## Proteome of interferon-alpha-treated human A549 lung adenocarcinoma cells carrying a non-targeting CRISPR guide (1 to 246 of 3941)

A549 is a human lung adenocarcinoma cell line widely used to study respiratory virus infection and innate immunity. These cells were transduced with a non-targeting CRISPR guide as a control for gene knockouts, then exposed to type I interferon (interferon alpha) to switch on interferon-stimulated genes before whole-cell proteins were measured.

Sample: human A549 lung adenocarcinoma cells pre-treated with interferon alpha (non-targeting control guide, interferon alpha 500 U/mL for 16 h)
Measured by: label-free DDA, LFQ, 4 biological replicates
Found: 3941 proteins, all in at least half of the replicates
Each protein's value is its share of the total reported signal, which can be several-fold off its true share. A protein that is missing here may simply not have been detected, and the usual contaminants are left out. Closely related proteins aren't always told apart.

| Rank | Gene | Name | Amount (%) |
| --- | --- | --- | --- |
| 1 | ACTG1 | Actin, cytoplasmic 2 | 2.2 |
| 2 | KRT18 | Keratin, type I cytoskeletal 18 | 1.9 |
| 3 | H2BC21/H2BC3/H2BC17/… | Histone H2B type 2-E | 1.8 |
| 4 | PKM | Pyruvate kinase PKM | 1.5 |
| 5 | GAPDH | Glyceraldehyde-3-phosphate dehydrogenase | 1.3 |
| 6 | ANXA2/ANXA2P2 | Annexin A2 | 1.2 |
| 7 | HNRNPA2B1 | Heterogeneous nuclear ribonucleoproteins A2/B1 | 1.2 |
| 8 | KRT8 | Keratin, type II cytoskeletal 8 | 1.1 |
| 9 | AKR1B10 | Aldo-keto reductase family 1 member B10 | 1 |
| 10 | EEF1A1/EEF1A1P5 | Elongation factor 1-alpha 1 | 0.83 |
| 11 | TXN | Thioredoxin | 0.83 |
| 12 | ALDH1A1 | Aldehyde dehydrogenase 1A1 | 0.8 |
| 13 | H2AX/H2AC1 | Histone H2AX | 0.74 |
| 14 | ENO1 | Alpha-enolase | 0.71 |
| 15 | TUBA1B | Tubulin alpha-1B chain | 0.68 |
| 16 | PRDX1 | Peroxiredoxin-1 | 0.67 |
| 17 | H4C1 | Histone H4 | 0.61 |
| 18 | H2AC20/H2AC18 | Histone H2A type 2-C | 0.59 |
| 19 | ANXA1 | Annexin A1 | 0.56 |
| 20 | TUBB4B | Tubulin beta-4B chain | 0.56 |
| 21 | HSP90AB1 | Heat shock protein HSP 90-beta | 0.56 |
| 22 | LDHA | L-lactate dehydrogenase A chain | 0.51 |
| 23 | G6PD | Glucose-6-phosphate 1-dehydrogenase | 0.47 |
| 24 | HSPA8 | Heat shock cognate 71 kDa protein | 0.47 |
| 25 | AKR1C2 | Aldo-keto reductase family 1 member C2 | 0.47 |
| 26 | PFN1 | Profilin-1 | 0.46 |
| 27 | HSP90AA1 | Heat shock protein HSP 90-alpha | 0.45 |
| 28 | NME2 | Nucleoside diphosphate kinase B | 0.45 |
| 29 | TMSB10 | Thymosin beta-10 | 0.44 |
| 30 | TPI1 | Triosephosphate isomerase | 0.43 |
| 31 | RPS27A/UBB/UBC | Ubiquitin-ribosomal protein eS31 fusion protein | 0.42 |
| 32 | TKT | Transketolase | 0.41 |
| 33 | ALDOA | Fructose-bisphosphate aldolase A | 0.41 |
| 34 | HSPD1 | 60 kDa heat shock protein, mitochondrial | 0.39 |
| 35 | YWHAE | 14-3-3 protein epsilon | 0.38 |
| 36 | RPL15 | Large ribosomal subunit protein eL15 | 0.38 |
| 37 | H1-2 | Histone H1.2 | 0.38 |
| 38 | S100A6 | Protein S100-A6 | 0.36 |
| 39 | CRIP1 | Cysteine-rich protein 1 | 0.35 |
| 40 | EIF5A/EIF5AL1/EIF5A2 | Eukaryotic translation initiation factor 5A-1 | 0.34 |
| 41 | PGK1 | Phosphoglycerate kinase 1 | 0.33 |
| 42 | HNRNPA1 | Heterogeneous nuclear ribonucleoprotein A1 | 0.32 |
| 43 | VIM | Vimentin | 0.3 |
| 44 | NPM1 | Nucleophosmin | 0.3 |
| 45 | H3C15 | Histone H3.2 | 0.3 |
| 46 | GPI | Glucose-6-phosphate isomerase | 0.29 |
| 47 | AKR1C1 | Aldo-keto reductase family 1 member C1 | 0.28 |
| 48 | PPIA | Peptidyl-prolyl cis-trans isomerase A | 0.27 |
| 49 | TAGLN2 | Transgelin-2 | 0.27 |
| 50 | RPLP2 | Large ribosomal subunit protein P2 | 0.26 |
| 51 | MYL6 | Myosin light polypeptide 6 | 0.26 |
| 52 | KRT7 | Keratin, type II cytoskeletal 7 | 0.26 |
| 53 | HSPA1A/HSPA1B | Heat shock 70 kDa protein 1A | 0.26 |
| 54 | AKR1C3 | Aldo-keto reductase family 1 member C3 | 0.25 |
| 55 | ACTN4 | Alpha-actinin-4 | 0.25 |
| 56 | LDHB | L-lactate dehydrogenase B chain | 0.24 |
| 57 | RPL10A | Large ribosomal subunit protein uL1 | 0.24 |
| 58 | PGD | 6-phosphogluconate dehydrogenase, decarboxylating | 0.23 |
| 59 | RPS20 | Small ribosomal subunit protein uS10 | 0.23 |
| 60 | SLC3A2 | Amino acid transporter heavy chain SLC3A2 | 0.23 |
| 61 | GSTP1 | Glutathione S-transferase P | 0.23 |
| 62 | CALM3/CALM2/CALM1 | Calmodulin-3 | 0.23 |
| 63 | YBX1 | Y-box-binding protein 1 | 0.23 |
| 64 | RPS10 | Small ribosomal subunit protein eS10 | 0.22 |
| 65 | YWHAQ | 14-3-3 protein theta | 0.22 |
| 66 | RPS17 | Small ribosomal subunit protein eS17 | 0.22 |
| 67 | FASN | Fatty acid synthase | 0.22 |
| 68 | NQO1 | NAD(P)H dehydrogenase [quinone] 1 | 0.22 |
| 69 | RPS13 | Small ribosomal subunit protein uS15 | 0.22 |
| 70 | EEF1D | Elongation factor 1-delta | 0.22 |
| 71 | FLNA | Filamin-A | 0.22 |
| 72 | BLVRB | Flavin reductase (NADPH) | 0.21 |
| 73 | TUBB | Tubulin beta chain | 0.2 |
| 74 | UGDH | UDP-glucose 6-dehydrogenase | 0.2 |
| 75 | YWHAB | 14-3-3 protein beta/alpha | 0.2 |
| 76 | NCL | Nucleolin | 0.19 |
| 77 | TPM3 | Tropomyosin alpha-3 chain | 0.19 |
| 78 | RPL7 | Large ribosomal subunit protein uL30 | 0.19 |
| 79 | RPS5 | Small ribosomal subunit protein uS7 | 0.19 |
| 80 | YWHAG | 14-3-3 protein gamma | 0.18 |
| 81 | ETFA | Electron transfer flavoprotein subunit alpha, mitochondrial | 0.18 |
| 82 | HNRNPK | Heterogeneous nuclear ribonucleoprotein K | 0.18 |
| 83 | LMNA | Prelamin-A/C | 0.18 |
| 84 | RPS18 | Small ribosomal subunit protein uS13 | 0.18 |
| 85 | RPS14 | Small ribosomal subunit protein uS11 | 0.18 |
| 86 | RPS12 | Small ribosomal subunit protein eS12 | 0.18 |
| 87 | UCHL1 | Ubiquitin carboxyl-terminal hydrolase isozyme L1 | 0.17 |
| 88 | CFL1 | Cofilin-1 | 0.17 |
| 89 | AHSA1 | Activator of 90 kDa heat shock protein ATPase homolog 1 | 0.17 |
| 90 | TUBB2A | Tubulin beta-2A chain | 0.16 |
| 91 | DDX46 | Probable ATP-dependent RNA helicase DDX46 | 0.16 |
| 92 | EIF4A1 | Eukaryotic initiation factor 4A-I | 0.16 |
| 93 | MDH2 | Malate dehydrogenase, mitochondrial | 0.16 |
| 94 | RPS3A | Small ribosomal subunit protein eS1 | 0.16 |
| 95 | HMGN2/HMGN3 | Non-histone chromosomal protein HMG-17 | 0.16 |
| 96 | RPS28 | Small ribosomal subunit protein eS28 | 0.16 |
| 97 | HMGB1/HMGB1P1 | High mobility group protein B1 | 0.16 |
| 98 | RPL4 | Large ribosomal subunit protein uL4 | 0.16 |
| 99 | RPL5 | Large ribosomal subunit protein uL18 | 0.16 |
| 100 | RPLP1 | Large ribosomal subunit protein P1 | 0.16 |
| 101 | PGAM1 | Phosphoglycerate mutase 1 | 0.16 |
| 102 | RPSA | Small ribosomal subunit protein uS2 | 0.16 |
| 103 | STIP1 | Stress-induced-phosphoprotein 1 | 0.16 |
| 104 | RPS19 | Small ribosomal subunit protein eS19 | 0.16 |
| 105 | EEF2 | Elongation factor 2 | 0.16 |
| 106 | CSRP1 | Cysteine and glycine-rich protein 1 | 0.16 |
| 107 | HSPA5 | Endoplasmic reticulum chaperone BiP | 0.15 |
| 108 | HNRNPH1 | Heterogeneous nuclear ribonucleoprotein H | 0.15 |
| 109 | RPL17 | Large ribosomal subunit protein uL22 | 0.15 |
| 110 | CANX | Calnexin | 0.15 |
| 111 | YWHAZ | 14-3-3 protein zeta/delta | 0.15 |
| 112 | RPL8 | Large ribosomal subunit protein uL2 | 0.15 |
| 113 | IMUP | Immortalization up-regulated protein | 0.15 |
| 114 | SLC25A5 | ADP/ATP translocase 2 | 0.15 |
| 115 | HNRNPC | Heterogeneous nuclear ribonucleoproteins C1/C2 | 0.15 |
| 116 | TPT1 | Translationally-controlled tumor protein | 0.15 |
| 117 | RPL23A | Large ribosomal subunit protein uL23 | 0.15 |
| 118 | S100A11 | Protein S100-A11 | 0.15 |
| 119 | RPL3 | Large ribosomal subunit protein uL3 | 0.15 |
| 120 | HSPA9 | Stress-70 protein, mitochondrial | 0.15 |
| 121 | RPS7 | Small ribosomal subunit protein eS7 | 0.15 |
| 122 | TXNRD1 | Thioredoxin reductase 1, cytoplasmic | 0.14 |
| 123 | EEF1G | Elongation factor 1-gamma | 0.14 |
| 124 | S100A10 | Protein S100-A10 | 0.14 |
| 125 | RPS26/RPS26P11 | Small ribosomal subunit protein eS26 | 0.14 |
| 126 | RPLP0/RPLP0P6 | Large ribosomal subunit protein uL10 | 0.14 |
| 127 | SFN | 14-3-3 protein sigma | 0.14 |
| 128 | HSPB1 | Heat shock protein beta-1 | 0.13 |
| 129 | RPS2 | Small ribosomal subunit protein uS5 | 0.13 |
| 130 | MSN | Moesin | 0.13 |
| 131 | RPS23 | Small ribosomal subunit protein uS12 | 0.13 |
| 132 | PDIA3 | Protein disulfide-isomerase A3 | 0.13 |
| 133 | S100A4 | Protein S100-A4 | 0.13 |
| 134 | H2AZ2/H2AZ1 | Histone H2A.V | 0.13 |
| 135 | SOD1 | Superoxide dismutase [Cu-Zn] | 0.13 |
| 136 | PTMA | Prothymosin alpha | 0.13 |
| 137 | LASP1 | LIM and SH3 domain protein 1 | 0.13 |
| 138 | ACTN1 | Alpha-actinin-1 | 0.13 |
| 139 | RBBP7 | Histone-binding protein RBBP7 | 0.13 |
| 140 | ATP5F1B | ATP synthase F(1) complex subunit beta, mitochondrial | 0.12 |
| 141 | PPP2CB | Serine/threonine-protein phosphatase 2A catalytic subunit beta isoform | 0.12 |
| 142 | CD44 | CD44 antigen | 0.12 |
| 143 | RPL13A | Large ribosomal subunit protein uL13 | 0.12 |
| 144 | HSPE1 | 10 kDa heat shock protein, mitochondrial | 0.12 |
| 145 | RPL13 | Large ribosomal subunit protein eL13 | 0.12 |
| 146 | HSP90B1 | Endoplasmin | 0.12 |
| 147 | PSMA1 | Proteasome subunit alpha type-1 | 0.12 |
| 148 | AHCY | Adenosylhomocysteinase | 0.12 |
| 149 | VCL | Vinculin | 0.12 |
| 150 | CCT2 | T-complex protein 1 subunit beta | 0.12 |
| 151 | VCP | Transitional endoplasmic reticulum ATPase | 0.12 |
| 152 | RPL6 | Large ribosomal subunit protein eL6 | 0.12 |
| 153 | MIF | Macrophage migration inhibitory factor | 0.12 |
| 154 | ISG15 | Ubiquitin-like protein ISG15 | 0.12 |
| 155 | PCBP1 | Poly(rC)-binding protein 1 | 0.12 |
| 156 | RPL19 | Large ribosomal subunit protein eL19 | 0.11 |
| 157 | P4HB | Protein disulfide-isomerase | 0.11 |
| 158 | RPL10 | Large ribosomal subunit protein uL16 | 0.11 |
| 159 | CCT3 | T-complex protein 1 subunit gamma | 0.11 |
| 160 | RPS6 | Small ribosomal subunit protein eS6 | 0.11 |
| 161 | RPS4X | Small ribosomal subunit protein eS4, X isoform | 0.11 |
| 162 | FLNB | Filamin-B | 0.11 |
| 163 | PHB1 | Prohibitin 1 | 0.11 |
| 164 | RPL12 | Large ribosomal subunit protein uL11 | 0.11 |
| 165 | CYCS | Cytochrome c | 0.11 |
| 166 | RAN | GTP-binding nuclear protein Ran | 0.11 |
| 167 | SET | Protein SET | 0.11 |
| 168 | STAT1 | Signal transducer and activator of transcription 1-alpha/beta | 0.11 |
| 169 | RPL26 | Large ribosomal subunit protein uL24 | 0.11 |
| 170 | DDX5 | Probable ATP-dependent RNA helicase DDX5 | 0.11 |
| 171 | LGALS1 | Galectin-1 | 0.11 |
| 172 | DNAJA1 | DnaJ homolog subfamily A member 1 | 0.11 |
| 173 | GOT2 | Aspartate aminotransferase, mitochondrial | 0.11 |
| 174 | HNRNPL | Heterogeneous nuclear ribonucleoprotein L | 0.11 |
| 175 | HNRNPD | Heterogeneous nuclear ribonucleoprotein D0 | 0.11 |
| 176 | PTBP1 | Polypyrimidine tract-binding protein 1 | 0.11 |
| 177 | NONO | Non-POU domain-containing octamer-binding protein | 0.11 |
| 178 | RPS16 | Small ribosomal subunit protein uS9 | 0.11 |
| 179 | BTF3 | Transcription factor BTF3 | 0.11 |
| 180 | SUMO2/SUMO4 | Small ubiquitin-related modifier 2 | 0.1 |
| 181 | TALDO1 | Transaldolase | 0.1 |
| 182 | RPL18A | Large ribosomal subunit protein eL20 | 0.1 |
| 183 | CCT4 | T-complex protein 1 subunit delta | 0.1 |
| 184 | TPM1 | Tropomyosin alpha-1 chain | 0.1 |
| 185 | RAB10 | Ras-related protein Rab-10 | 0.1 |
| 186 | RPL32 | Large ribosomal subunit protein eL32 | 0.1 |
| 187 | SRSF2 | Serine/arginine-rich splicing factor 2 | 0.1 |
| 188 | HNRNPA3 | Heterogeneous nuclear ribonucleoprotein A3 | 0.1 |
| 189 | RPL29 | Large ribosomal subunit protein eL29 | 0.1 |
| 190 | DNM1 | Dynamin-1 | 0.1 |
| 191 | GNB2 | Guanine nucleotide-binding protein G(I)/G(S)/G(T) subunit beta-2 | 0.098 |
| 192 | HNRNPM | Heterogeneous nuclear ribonucleoprotein M | 0.098 |
| 193 | SFPQ | Splicing factor, proline- and glutamine-rich | 0.098 |
| 194 | LRPPRC | Leucine-rich PPR motif-containing protein, mitochondrial | 0.098 |
| 195 | SERBP1 | SERPINE1 mRNA-binding protein 1 | 0.097 |
| 196 | ATP5F1A | ATP synthase F(1) complex subunit alpha, mitochondrial | 0.097 |
| 197 | RPS3 | Small ribosomal subunit protein uS3 | 0.097 |
| 198 | XRCC6 | X-ray repair cross-complementing protein 6 | 0.096 |
| 199 | DSTN | Destrin | 0.096 |
| 200 | KYNU | Kynureninase | 0.094 |
| 201 | HMGA1 | High mobility group protein HMG-I/HMG-Y | 0.093 |
| 202 | GANAB | Neutral alpha-glucosidase AB | 0.093 |
| 203 | ALDH3A1 | Aldehyde dehydrogenase, dimeric NADP-preferring | 0.093 |
| 204 | GSR | Glutathione reductase, mitochondrial | 0.093 |
| 205 | RPL14 | Large ribosomal subunit protein eL14 | 0.093 |
| 206 | ANP32B | Acidic leucine-rich nuclear phosphoprotein 32 family member B | 0.091 |
| 207 | HNRNPU | Heterogeneous nuclear ribonucleoprotein U | 0.09 |
| 208 | CALR | Calreticulin | 0.09 |
| 209 | RPL31 | Large ribosomal subunit protein eL31 | 0.09 |
| 210 | FUS | RNA-binding protein FUS | 0.09 |
| 211 | CCT5 | T-complex protein 1 subunit epsilon | 0.089 |
| 212 | RPS8 | Small ribosomal subunit protein eS8 | 0.089 |
| 213 | CPS1 | Carbamoyl-phosphate synthase [ammonia], mitochondrial | 0.089 |
| 214 | RPL27 | Large ribosomal subunit protein eL27 | 0.088 |
| 215 | MATR3 | Matrin-3 | 0.088 |
| 216 | LRRC59 | Leucine-rich repeat-containing protein 59 | 0.087 |
| 217 | DPYSL2 | Dihydropyrimidinase-related protein 2 | 0.087 |
| 218 | KPNB1 | Importin subunit beta-1 | 0.087 |
| 219 | COX4I1 | Cytochrome c oxidase subunit 4 isoform 1, mitochondrial | 0.086 |
| 220 | RPL7A | Large ribosomal subunit protein eL8 | 0.086 |
| 221 | PLEC | Plectin | 0.086 |
| 222 | TCP1 | T-complex protein 1 subunit alpha | 0.085 |
| 223 | NPLOC4 | Nuclear protein localization protein 4 homolog | 0.085 |
| 224 | AKR1B1 | Aldo-keto reductase family 1 member B1 | 0.085 |
| 225 | CLTC | Clathrin heavy chain 1 | 0.085 |
| 226 | IDH1 | Isocitrate dehydrogenase [NADP] cytoplasmic | 0.085 |
| 227 | ALYREF | THO complex subunit 4 | 0.083 |
| 228 | FKBP1A | Peptidyl-prolyl cis-trans isomerase FKBP1A | 0.083 |
| 229 | PSME2 | Proteasome activator complex subunit 2 | 0.082 |
| 230 | ARF3/ARF1 | ADP-ribosylation factor 3 | 0.082 |
| 231 | RPS9 | Small ribosomal subunit protein uS4 | 0.081 |
| 232 | PPIB | Peptidyl-prolyl cis-trans isomerase B | 0.081 |
| 233 | CCT6A | T-complex protein 1 subunit zeta | 0.08 |
| 234 | ANXA4 | Annexin A4 | 0.08 |
| 235 | XRCC5 | X-ray repair cross-complementing protein 5 | 0.08 |
| 236 | SPTBN1 | Spectrin beta chain, non-erythrocytic 1 | 0.079 |
| 237 | RPL11 | Large ribosomal subunit protein uL5 | 0.078 |
| 238 | UBE2L3/UBE2L5 | Ubiquitin-conjugating enzyme E2 L3 | 0.078 |
| 239 | PPP2R1A | Serine/threonine-protein phosphatase 2A 65 kDa regulatory subunit A alpha isoform | 0.078 |
| 240 | HINT1 | Adenosine 5'-monophosphoramidase HINT1 | 0.078 |
| 241 | HSPA4 | Heat shock 70 kDa protein 4 | 0.076 |
| 242 | SQSTM1 | Sequestosome-1 | 0.076 |
| 243 | NOLC1 | Nucleolar and coiled-body phosphoprotein 1 | 0.076 |
| 244 | RPS15A | Small ribosomal subunit protein uS8 | 0.075 |
| 245 | HNRNPA0 | Heterogeneous nuclear ribonucleoprotein A0 | 0.075 |
| 246 | DDX3X | ATP-dependent RNA helicase DDX3X | 0.075 |

Besides actin, glycolytic enzymes, histones and chaperones, the most abundant proteins include the epithelial keratins KRT8 and KRT18. Several detoxifying enzymes rank very high, among them AKR1B10, AKR1C1, AKR1C2, ALDH1A1 and G6PD. This fits A549 cells, which carry a KEAP1 mutation that keeps the NRF2 antioxidant programme constitutively active.